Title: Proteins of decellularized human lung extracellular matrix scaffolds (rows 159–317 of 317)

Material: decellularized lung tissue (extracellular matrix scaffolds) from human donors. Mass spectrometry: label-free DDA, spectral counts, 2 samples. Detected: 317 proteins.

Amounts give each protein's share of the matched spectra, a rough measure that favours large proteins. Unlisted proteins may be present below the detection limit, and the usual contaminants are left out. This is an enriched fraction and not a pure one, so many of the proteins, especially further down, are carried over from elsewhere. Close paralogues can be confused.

{"Gene name": "BCAM", "Amount (%)": 0.097, "Detected in": "2/2", "Annotated in": "cell membrane"}
{"Gene name": "LIPH", "Amount (%)": 0.096, "Detected in": "2/2", "Annotated in": "secreted and cell membrane"}
{"Gene name": "CHRDL1", "Amount (%)": 0.094, "Detected in": "2/2", "Annotated in": "secreted"}
{"Gene name": "CPS1", "Amount (%)": 0.094, "Detected in": "2/2", "Annotated in": "mitochondrion and nucleus"}
{"Gene name": "CLIC4", "Amount (%)": 0.093, "Detected in": "2/2", "Annotated in": "cytoplasm and cytoskeleton"}
{"Gene name": "WNT11", "Amount (%)": 0.093, "Detected in": "2/2", "Annotated in": "secreted and extracellular space"}
{"Gene name": "IL17D", "Amount (%)": 0.091, "Detected in": "2/2", "Annotated in": "secreted"}
{"Gene name": "CPZ", "Amount (%)": 0.091, "Detected in": "2/2", "Annotated in": "secreted and extracellular space"}
{"Gene name": "PTGDS", "Amount (%)": 0.091, "Detected in": "2/2", "Annotated in": "rough endoplasmic reticulum and nucleus"}
{"Gene name": "ELANE", "Amount (%)": 0.087, "Detected in": "2/2", "Annotated in": "cytoplasmic vesicle and phagosome"}
{"Gene name": "PDGFB", "Amount (%)": 0.087, "Detected in": "2/2", "Annotated in": "secreted"}
{"Gene name": "S100A11", "Amount (%)": 0.085, "Detected in": "2/2", "Annotated in": "cytoplasm and nucleus"}
{"Gene name": "MMRN2", "Amount (%)": 0.085, "Detected in": "2/2", "Annotated in": "secreted and extracellular space"}
{"Gene name": "LEFTY2", "Amount (%)": 0.085, "Detected in": "2/2", "Annotated in": "secreted"}
{"Gene name": "CPB2", "Amount (%)": 0.083, "Detected in": "2/2", "Annotated in": "secreted"}
{"Gene name": "CRTAC1", "Amount (%)": 0.083, "Detected in": "2/2", "Annotated in": "secreted and extracellular space"}
{"Gene name": "COL5A3", "Amount (%)": 0.082, "Detected in": "2/2", "Annotated in": "secreted and extracellular space"}
{"Gene name": "LGI4", "Amount (%)": 0.082, "Detected in": "2/2", "Annotated in": "secreted"}
{"Gene name": "ADAMTS4", "Amount (%)": 0.082, "Detected in": "2/2", "Annotated in": "secreted and extracellular space"}
{"Gene name": "HSPB1", "Amount (%)": 0.082, "Detected in": "2/2", "Annotated in": "cytoplasm and nucleus"}
{"Gene name": "STAB1", "Amount (%)": 0.082, "Detected in": "2/2", "Annotated in": "membrane"}
{"Gene name": "SRPX2", "Amount (%)": 0.08, "Detected in": "2/2", "Annotated in": "secreted and cytoplasm"}
{"Gene name": "GSN", "Amount (%)": 0.08, "Detected in": "2/2", "Annotated in": "cytoplasm and cytoskeleton"}
{"Gene name": "SORBS1", "Amount (%)": 0.077, "Detected in": "1/2", "Annotated in": "cell junction and adherens junction"}
{"Gene name": "B3GALT6", "Amount (%)": 0.075, "Detected in": "2/2", "Annotated in": "Golgi"}
{"Gene name": "ARF4", "Amount (%)": 0.073, "Detected in": "2/2", "Annotated in": "Golgi and membrane"}
{"Gene name": "RPL6", "Amount (%)": 0.073, "Detected in": "2/2", "Annotated in": "cytoplasm and cytosol"}
{"Gene name": "MFAP2", "Amount (%)": 0.073, "Detected in": "2/2", "Annotated in": "secreted and extracellular space"}
{"Gene name": "RPL18", "Amount (%)": 0.073, "Detected in": "2/2", "Annotated in": "cytoplasm and cytosol"}
{"Gene name": "COL5A1", "Amount (%)": 0.073, "Detected in": "2/2", "Annotated in": "secreted and extracellular space"}
{"Gene name": "HPX", "Amount (%)": 0.073, "Detected in": "2/2", "Annotated in": "secreted"}
{"Gene name": "ANXA6", "Amount (%)": 0.072, "Detected in": "2/2", "Annotated in": "cytoplasm and melanosome"}
{"Gene name": "IGHG2", "Amount (%)": 0.072, "Detected in": "2/2", "Annotated in": "secreted and cell membrane"}
{"Gene name": "ILK", "Amount (%)": 0.072, "Detected in": "2/2", "Annotated in": "cell junction and focal adhesion"}
{"Gene name": "PLA2G2A", "Amount (%)": 0.071, "Detected in": "2/2", "Annotated in": "secreted and cell membrane"}
{"Gene name": "COL2A1", "Amount (%)": 0.071, "Detected in": "2/2", "Annotated in": "secreted and extracellular space"}
{"Gene name": "SERPING1", "Amount (%)": 0.071, "Detected in": "2/2", "Annotated in": "secreted"}
{"Gene name": "ANXA2", "Amount (%)": 0.071, "Detected in": "2/2", "Annotated in": "secreted and extracellular space"}
{"Gene name": "ADAMTSL1", "Amount (%)": 0.069, "Detected in": "2/2", "Annotated in": "secreted and extracellular space"}
{"Gene name": "DPYSL3", "Amount (%)": 0.068, "Detected in": "1/2", "Annotated in": "cytoplasm and cell projection"}
{"Gene name": "RPS13", "Amount (%)": 0.064, "Detected in": "2/2", "Annotated in": "cytoplasm and nucleus"}
{"Gene name": "DHH", "Amount (%)": 0.064, "Detected in": "2/2", "Annotated in": "cell membrane and endoplasmic reticulum"}
{"Gene name": "EZR", "Amount (%)": 0.062, "Detected in": "2/2", "Annotated in": "apical cell membrane and cell projection"}
{"Gene name": "CTSF", "Amount (%)": 0.062, "Detected in": "2/2", "Annotated in": "lysosome"}
{"Gene name": "CDH1", "Amount (%)": 0.062, "Detected in": "2/2", "Annotated in": "cell junction and adherens junction"}
{"Gene name": "NTNG1", "Amount (%)": 0.062, "Detected in": "2/2", "Annotated in": "cell membrane"}
{"Gene name": "SERPINA3", "Amount (%)": 0.062, "Detected in": "2/2", "Annotated in": "secreted"}
{"Gene name": "VEGFB", "Amount (%)": 0.061, "Detected in": "2/2", "Annotated in": "secreted"}
{"Gene name": "RPL13", "Amount (%)": 0.061, "Detected in": "2/2", "Annotated in": "cytoplasm"}
{"Gene name": "VIM", "Amount (%)": 0.061, "Detected in": "2/2", "Annotated in": "cytoplasm and cytoskeleton"}
{"Gene name": "C8G", "Amount (%)": 0.061, "Detected in": "2/2", "Annotated in": "secreted and target cell membrane"}
{"Gene name": "CFH", "Amount (%)": 0.061, "Detected in": "2/2", "Annotated in": "secreted"}
{"Gene name": "WNT9A", "Amount (%)": 0.061, "Detected in": "2/2", "Annotated in": "secreted and extracellular space"}
{"Gene name": "ITIH3", "Amount (%)": 0.054, "Detected in": "2/2", "Annotated in": "secreted"}
{"Gene name": "IGHA1", "Amount (%)": 0.054, "Detected in": "2/2", "Annotated in": "secreted and cell membrane"}
{"Gene name": "MFGE8", "Amount (%)": 0.053, "Detected in": "2/2", "Annotated in": "membrane and secreted"}
{"Gene name": "RAB10", "Amount (%)": 0.053, "Detected in": "2/2", "Annotated in": "cytoplasmic vesicle membrane and Golgi"}
{"Gene name": "TTR", "Amount (%)": 0.053, "Detected in": "2/2", "Annotated in": "secreted and cytoplasm"}
{"Gene name": "BMPER", "Amount (%)": 0.053, "Detected in": "2/2", "Annotated in": "secreted"}
{"Gene name": "ADAMTS5", "Amount (%)": 0.053, "Detected in": "2/2", "Annotated in": "secreted and extracellular space"}
{"Gene name": "EGFL7", "Amount (%)": 0.053, "Detected in": "2/2", "Annotated in": "secreted and extracellular space"}
{"Gene name": "ALKAL2", "Amount (%)": 0.053, "Detected in": "2/2", "Annotated in": "secreted and cell membrane"}
{"Gene name": "YWHAQ", "Amount (%)": 0.053, "Detected in": "2/2", "Annotated in": "cytoplasm"}
{"Gene name": "RPL27A", "Amount (%)": 0.053, "Detected in": "2/2", "Annotated in": "cytoplasm"}
{"Gene name": "PDGFA", "Amount (%)": 0.053, "Detected in": "2/2", "Annotated in": "secreted"}
{"Gene name": "SERPINA4", "Amount (%)": 0.053, "Detected in": "2/2", "Annotated in": "secreted"}
{"Gene name": "HSPA1A", "Amount (%)": 0.053, "Detected in": "2/2", "Annotated in": "cytoplasm and nucleus"}
{"Gene name": "METRNL", "Amount (%)": 0.051, "Detected in": "2/2", "Annotated in": "secreted"}
{"Gene name": "PFKP", "Amount (%)": 0.051, "Detected in": "2/2", "Annotated in": "cytoplasm"}
{"Gene name": "PCBP2", "Amount (%)": 0.051, "Detected in": "2/2", "Annotated in": "nucleus and cytoplasm"}
{"Gene name": "H3-3A", "Amount (%)": 0.051, "Detected in": "2/2", "Annotated in": "nucleus and chromosome"}
{"Gene name": "WNT9B", "Amount (%)": 0.051, "Detected in": "2/2", "Annotated in": "secreted and extracellular space"}
{"Gene name": "MSLN", "Amount (%)": 0.05, "Detected in": "2/2", "Annotated in": "cell membrane and Golgi"}
{"Gene name": "FHL1", "Amount (%)": 0.05, "Detected in": "2/2", "Annotated in": "cytoplasm and nucleus"}
{"Gene name": "DPYSL2", "Amount (%)": 0.048, "Detected in": "1/2", "Annotated in": "cytoplasm and cytosol"}
{"Gene name": "BDNF", "Amount (%)": 0.048, "Detected in": "1/2", "Annotated in": "secreted"}
{"Gene name": "PRDX6", "Amount (%)": 0.048, "Detected in": "1/2", "Annotated in": "cytoplasm and lysosome"}
{"Gene name": "DSP", "Amount (%)": 0.043, "Detected in": "2/2", "Annotated in": "cell junction and desmosome"}
{"Gene name": "C7", "Amount (%)": 0.043, "Detected in": "2/2", "Annotated in": "secreted and target cell membrane"}
{"Gene name": "EFEMP2", "Amount (%)": 0.043, "Detected in": "2/2", "Annotated in": "secreted and extracellular space"}
{"Gene name": "TNFRSF6B", "Amount (%)": 0.043, "Detected in": "2/2", "Annotated in": "secreted"}
{"Gene name": "PFN1", "Amount (%)": 0.042, "Detected in": "2/2", "Annotated in": "cytoplasm and cytoskeleton"}
{"Gene name": "TGFB1I1", "Amount (%)": 0.042, "Detected in": "2/2", "Annotated in": "cell junction and focal adhesion"}
{"Gene name": "GAL3ST1", "Amount (%)": 0.042, "Detected in": "2/2", "Annotated in": "Golgi"}
{"Gene name": "VEGFD", "Amount (%)": 0.042, "Detected in": "2/2", "Annotated in": "secreted"}
{"Gene name": "H2AC4/H2AC1", "Amount (%)": 0.042, "Detected in": "2/2", "Annotated in": "nucleus and chromosome"}
{"Gene name": "LBP", "Amount (%)": 0.042, "Detected in": "2/2", "Annotated in": "secreted and cytoplasmic granule membrane"}
{"Gene name": "TFPI", "Amount (%)": 0.042, "Detected in": "2/2", "Annotated in": "secreted and microsome membrane"}
{"Gene name": "C6", "Amount (%)": 0.042, "Detected in": "2/2", "Annotated in": "secreted and target cell membrane"}
{"Gene name": "RPL7", "Amount (%)": 0.042, "Detected in": "2/2", "Annotated in": "cytoplasm"}
{"Gene name": "COL15A1", "Amount (%)": 0.042, "Detected in": "2/2", "Annotated in": "secreted and extracellular space"}
{"Gene name": "PLTP", "Amount (%)": 0.042, "Detected in": "2/2", "Annotated in": "secreted and nucleus"}
{"Gene name": "DEFA3", "Amount (%)": 0.042, "Detected in": "2/2", "Annotated in": "secreted"}
{"Gene name": "ARF6", "Amount (%)": 0.042, "Detected in": "2/2", "Annotated in": "cytoplasm and cytosol"}
{"Gene name": "PODN", "Amount (%)": 0.042, "Detected in": "2/2", "Annotated in": "secreted and extracellular space"}
{"Gene name": "RPS8", "Amount (%)": 0.042, "Detected in": "2/2", "Annotated in": "cytoplasm and membrane"}
{"Gene name": "RPS4X", "Amount (%)": 0.042, "Detected in": "2/2", "Annotated in": "cytoplasm and nucleus"}
{"Gene name": "RPS26", "Amount (%)": 0.042, "Detected in": "2/2", "Annotated in": "cytoplasm and cytosol"}
{"Gene name": "NOG", "Amount (%)": 0.042, "Detected in": "2/2", "Annotated in": "secreted"}
{"Gene name": "KCTD12", "Amount (%)": 0.042, "Detected in": "2/2", "Annotated in": "presynaptic cell membrane and postsynaptic cell membrane"}
{"Gene name": "RPS16", "Amount (%)": 0.042, "Detected in": "2/2", "Annotated in": "cytoplasm and nucleus"}
{"Gene name": "CALD1", "Amount (%)": 0.04, "Detected in": "2/2", "Annotated in": "cytoplasm and cytoskeleton"}
{"Gene name": "GPNMB", "Amount (%)": 0.04, "Detected in": "2/2", "Annotated in": "cell membrane and melanosome membrane"}
{"Gene name": "TUBA1A", "Amount (%)": 0.04, "Detected in": "2/2", "Annotated in": "cytoplasm and cytoskeleton"}
{"Gene name": "LCP1", "Amount (%)": 0.04, "Detected in": "2/2", "Annotated in": "cytoplasm and cytoskeleton"}
{"Gene name": "KNG1", "Amount (%)": 0.04, "Detected in": "2/2", "Annotated in": "secreted and extracellular space"}
{"Gene name": "IGFALS", "Amount (%)": 0.04, "Detected in": "2/2", "Annotated in": "secreted and extracellular space"}
{"Gene name": "GZMM", "Amount (%)": 0.04, "Detected in": "2/2", "Annotated in": "secreted and cytoplasmic granule"}
{"Gene name": "HNRNPK", "Amount (%)": 0.04, "Detected in": "2/2", "Annotated in": "cytoplasm and nucleus"}
{"Gene name": "TUBB4A", "Amount (%)": 0.04, "Detected in": "2/2", "Annotated in": "cytoplasm and cytoskeleton"}
{"Gene name": "PDLIM7", "Amount (%)": 0.039, "Detected in": "1/2", "Annotated in": "cytoplasm and cytoskeleton"}
{"Gene name": "AGT", "Amount (%)": 0.039, "Detected in": "1/2", "Annotated in": "secreted"}
{"Gene name": "LTF", "Amount (%)": 0.033, "Detected in": "1/2", "Annotated in": "secreted and cytoplasmic granule"}
{"Gene name": "RPL35A", "Amount (%)": 0.033, "Detected in": "1/2", "Annotated in": "cytoplasm"}
{"Gene name": "SVEP1", "Amount (%)": 0.033, "Detected in": "1/2", "Annotated in": "secreted and nucleus"}
{"Gene name": "ARSI", "Amount (%)": 0.033, "Detected in": "1/2", "Annotated in": "secreted and endoplasmic reticulum"}
{"Gene name": "CILP2", "Amount (%)": 0.033, "Detected in": "1/2", "Annotated in": "secreted and extracellular space"}
{"Gene name": "CFL1", "Amount (%)": 0.032, "Detected in": "2/2", "Annotated in": "nucleus and cytoplasm"}
{"Gene name": "INHBE", "Amount (%)": 0.032, "Detected in": "2/2", "Annotated in": "secreted"}
{"Gene name": "ORM2", "Amount (%)": 0.032, "Detected in": "2/2", "Annotated in": "secreted"}
{"Gene name": "PYGB", "Amount (%)": 0.032, "Detected in": "2/2", "Annotated in": ""}
{"Gene name": "SERPINE2", "Amount (%)": 0.032, "Detected in": "2/2", "Annotated in": "secreted and extracellular space"}
{"Gene name": "RPL15", "Amount (%)": 0.032, "Detected in": "2/2", "Annotated in": "cytoplasm"}
{"Gene name": "IGKV4-1", "Amount (%)": 0.032, "Detected in": "2/2", "Annotated in": "secreted and cell membrane"}
{"Gene name": "RPS15A", "Amount (%)": 0.032, "Detected in": "2/2", "Annotated in": "cytoplasm and nucleus"}
{"Gene name": "HTRA3", "Amount (%)": 0.032, "Detected in": "2/2", "Annotated in": "secreted"}
{"Gene name": "IGSF10", "Amount (%)": 0.032, "Detected in": "2/2", "Annotated in": "secreted"}
{"Gene name": "H2BC26", "Amount (%)": 0.032, "Detected in": "2/2", "Annotated in": "nucleus and chromosome"}
{"Gene name": "HSD17B11", "Amount (%)": 0.032, "Detected in": "2/2", "Annotated in": "endoplasmic reticulum and lipid droplet"}
{"Gene name": "CCL19", "Amount (%)": 0.032, "Detected in": "2/2", "Annotated in": "secreted"}
{"Gene name": "TNFSF12", "Amount (%)": 0.032, "Detected in": "2/2", "Annotated in": "cell membrane and secreted"}
{"Gene name": "SERPINA5", "Amount (%)": 0.032, "Detected in": "2/2", "Annotated in": "secreted and extracellular space"}
{"Gene name": "CLIC1", "Amount (%)": 0.032, "Detected in": "2/2", "Annotated in": "nucleus and cytoplasm"}
{"Gene name": "CFAP20", "Amount (%)": 0.032, "Detected in": "2/2", "Annotated in": "nucleus and cytoplasm"}
{"Gene name": "CHRD", "Amount (%)": 0.032, "Detected in": "2/2", "Annotated in": "secreted"}
{"Gene name": "MFAP5", "Amount (%)": 0.032, "Detected in": "2/2", "Annotated in": "secreted and extracellular space"}
{"Gene name": "EMID1", "Amount (%)": 0.032, "Detected in": "2/2", "Annotated in": "secreted and extracellular space"}
{"Gene name": "VCL", "Amount (%)": 0.03, "Detected in": "2/2", "Annotated in": "cell membrane and cell junction"}
{"Gene name": "HNRNPD", "Amount (%)": 0.03, "Detected in": "2/2", "Annotated in": "nucleus and cytoplasm"}
{"Gene name": "DIPK2A", "Amount (%)": 0.03, "Detected in": "2/2", "Annotated in": "cytoplasmic vesicle and copi-coated vesicle"}
{"Gene name": "HMCN2", "Amount (%)": 0.03, "Detected in": "2/2", "Annotated in": "secreted and extracellular space"}
{"Gene name": "HNRNPC", "Amount (%)": 0.03, "Detected in": "2/2", "Annotated in": "nucleus"}
{"Gene name": "EMILIN2", "Amount (%)": 0.03, "Detected in": "2/2", "Annotated in": "secreted and extracellular space"}
{"Gene name": "TPPP3", "Amount (%)": 0.03, "Detected in": "2/2", "Annotated in": "cytoplasm and cytoskeleton"}
{"Gene name": "EXT1", "Amount (%)": 0.03, "Detected in": "2/2", "Annotated in": "Golgi and endoplasmic reticulum"}
{"Gene name": "HNRNPA1", "Amount (%)": 0.03, "Detected in": "2/2", "Annotated in": "nucleus and cytoplasm"}
{"Gene name": "ADAMTSL3", "Amount (%)": 0.03, "Detected in": "2/2", "Annotated in": "secreted and extracellular space"}
{"Gene name": "CXCL13", "Amount (%)": 0.03, "Detected in": "2/2", "Annotated in": "secreted"}
{"Gene name": "WNT3A", "Amount (%)": 0.03, "Detected in": "2/2", "Annotated in": "secreted and extracellular space"}
{"Gene name": "C4A", "Amount (%)": 0.03, "Detected in": "2/2", "Annotated in": "secreted and synapse"}
{"Gene name": "ANXA11", "Amount (%)": 0.03, "Detected in": "2/2", "Annotated in": "cytoplasm and melanosome"}
{"Gene name": "PALLD", "Amount (%)": 0.03, "Detected in": "2/2", "Annotated in": "cytoplasm and cytoskeleton"}
{"Gene name": "DNAJB9", "Amount (%)": 0.029, "Detected in": "1/2", "Annotated in": "endoplasmic reticulum"}
{"Gene name": "TNS1", "Amount (%)": 0.029, "Detected in": "1/2", "Annotated in": "cell surface and cell junction"}
{"Gene name": "VWF", "Amount (%)": 0.029, "Detected in": "1/2", "Annotated in": "secreted and extracellular space"}
{"Gene name": "MMP12", "Amount (%)": 0.029, "Detected in": "1/2", "Annotated in": "secreted and extracellular space"}
{"Gene name": "PRSS12", "Amount (%)": 0.029, "Detected in": "1/2", "Annotated in": "secreted"}
{"Gene name": "CCDC80", "Amount (%)": 0.029, "Detected in": "1/2", "Annotated in": "secreted and extracellular space"}
{"Gene name": "LPP", "Amount (%)": 0.029, "Detected in": "1/2", "Annotated in": "nucleus and cytoplasm"}